Collagen alpha-6(IV) chain (COL4A6) in Homo sapiens [Q14031]

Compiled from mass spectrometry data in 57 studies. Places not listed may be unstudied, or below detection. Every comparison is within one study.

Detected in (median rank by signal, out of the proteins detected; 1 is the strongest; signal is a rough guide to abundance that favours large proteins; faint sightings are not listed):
lens capsule; rank 54 of 680 (2 studies, 42 to 67)
urinary bladder; rank 980 of 4600 (1 study)
anterior lens capsule; rank 1200 of 5500 (1 study)
breast lobules; rank 510 of 900 (1 study)
iris; rank 950 of 2800 (1 study)
epidermis; rank 1000 of 2600 (1 study)
craniopharyngioma; rank 1700 of 3600 (1 study)
cerebral organoids; rank 2500 of 7200 (4 studies, 1800 to 5000)
cardiac organoids; rank 2100 of 5200 (2 studies)
alveolar type 2 epithelial cells; rank 1600 of 2600 (1 study)
meninges; rank 1900 of 3100 (1 study)
high-grade glioma; rank 2400 of 4600 (1 study)
kidney tubules; rank 2500 of 5000 (1 study)
kidney tubulointerstitium; rank 2900 of 6800 (1 study)
midbrain organoids; rank 2800 of 6300 (1 study)
bronchial epithelial cells; rank 2300 of 3700 (1 study)
right atrial appendage; rank 2500 of 3900 (1 study)
iPSC-derived cardioids; rank 2700 of 4600 (1 study)
MCF10A cells; rank 3600 of 6800 (2 studies)
lentoid bodies; rank 4200 of 8700 (1 study)
thoracic aorta; rank 3700 of 6800 (1 study)
skeletal muscle; rank 3300 of 5100 (1 study)
induced hepatocytes; rank 3500 of 5900 (1 study)
brain organoids (Homo sapiens with Oropouche virus); rank 3500 of 5200 (1 study)
iPSC-derived cardiomyocytes; rank 4100 of 6500 (3 studies, 3900 to 5100)
esophagus; rank 4000 of 6000 (1 study)
SUM159PT cells; rank 4200 of 6400 (1 study)
iPSC-derived midbrain progenitor cells; rank 4300 of 6700 (1 study)
tumor; rank 4200 of 6200 (1 study)
breast; rank 4600 of 7300 (1 study)
hESC-derived organoids; rank 4600 of 7200 (1 study)
colorectal tumor; rank 6500 of 10000 (1 study)

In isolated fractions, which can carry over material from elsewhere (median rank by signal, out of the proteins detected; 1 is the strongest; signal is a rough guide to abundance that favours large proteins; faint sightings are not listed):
glomerulus, extracellular matrix-enriched fraction; rank 110 of 1100 (1 study)
kidney tubulointerstitium, extracellular matrix-enriched fraction; rank 130 of 1500 (1 study)
LAPC-4 cells, extracellular vesicles; rank 820 of 5600 (1 study)
cerebral cortex, microvessels; rank 1100 of 6100 (1 study)
engineered vascular tissue, ECM-enriched extract (guanidine); rank 1500 of 7800 (1 study)

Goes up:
osteogenic induction for 14 days vs growth medium (day 0), mock control cells, in human ASC/TERT1 adipose-derived mesenchymal stem cells carrying an empty vector: 3.2-fold (n=3)
embryoid body differentiation vs undifferentiated stem cells, in embryoid bodies differentiated from human H9 embryonic stem cells vs human H9 embryonic stem cells: 1.7-fold (n=3)
chronic heat stress 39 °C for 4 days vs 37 °C, wild type, in human HEK293T cells: 1.6-fold (n=3)
chronic heat stress 39 °C for 4 days vs 37 °C, Hsp90α knockout, in human HEK293T cells: 2.9-fold (n=3)
induced hepatocytes vs iPSCs, both control, in induced hepatocytes differentiated from human iPSCs in culture vs human induced pluripotent stem cells: quantified only in iHep control (n=5)
day 60 vs day 5 of maturation, wild type, in human iPSC-derived cardiomyocytes: 4.4-fold (n=3)
day 60 vs day 5 of maturation, cTnC D65A mutant, in human iPSC-derived cardiomyocytes: 4.3-fold (n=3)
aortic valve stenosis vs mitral valve regurgitation, in left ventricular myocardial tissue of human adults: 2.4-fold (n=17)
squamous cell carcinoma vs adenocarcinoma, in early-stage non-small cell lung cancer tumours: 2-fold (n=32)
day 3 vs day 0 of neuronal induction, 2D culture, in human ReNcell neural stem cells differentiated into neurons: 1.6-fold (n=2)
day 8 vs day 0 of neuronal induction, 2D culture, in human ReNcell neural stem cells differentiated into neurons: 1.8-fold (n=2)
day 18 vs day 0 of neuronal induction, 2D culture, in human ReNcell neural stem cells differentiated into neurons: 2.3-fold (n=2)
day 8 vs day 0 of neuronal induction, 3D culture, in human ReNcell neural stem cells differentiated into neurons: 3.5-fold (n=2)
day 18 vs day 0 of neuronal induction, 3D culture, in human ReNcell neural stem cells differentiated into neurons: 3.7-fold (n=2)
sham-irradiated cultures at 7 days vs 1 day, in 3D aggregates of human embryonic stem cell-derived cardiomyocytes (H9 line), 60 days old: 2.5-fold (n=5)
reconditioning with whole blood vs decellularized, in tissue-engineered human veins: 1.8-fold (n=15)

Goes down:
prototypic OROV BeAn infection vs mock, in brain organoids derived from human induced pluripotent stem cells: 2.8-fold (n=3)
novel reassortant OROV infection vs mock, in brain organoids derived from human induced pluripotent stem cells: 2.9-fold (n=3)
10 mM FAC vs untreated, in human Huh7 hepatoma cells: 1.6-fold (n=4)
day 17 of differentiation vs day 0 iPSCs, in human Ff-I01 iPSCs differentiated into hepatocyte-like cells in 2D culture: 4.8-fold (n=2)
erdafitinib-resistant vs parental, in human JMSU1 bladder cancer cells: quantified only in parental (n=3)
day 60 vs day 40, in intact dorsal forebrain-enriched telencephalic organoids grown from human H9 embryonic stem cells: 1.4-fold (n=3)

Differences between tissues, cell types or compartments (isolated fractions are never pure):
nucleus vs cytosol, in human neural stem cells: 2-fold higher (n=4)

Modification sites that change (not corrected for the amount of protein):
T686 phosphorylation (Q14031): additional 10% serum (10 min) vs untreated, in human SU-DHL-4 cells: 56-fold higher (n=4)